LOC106584316 (Sulfhydryl oxidase) in Salmo salar

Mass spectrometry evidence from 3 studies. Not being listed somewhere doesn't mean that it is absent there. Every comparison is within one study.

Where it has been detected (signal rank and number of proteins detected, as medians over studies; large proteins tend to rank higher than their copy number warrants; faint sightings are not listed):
* blood serum; #87 of 440 (1 study)
* blood plasma; #130 of 370 (1 study)
* pituitary gland; #6200 of 9400 (1 study)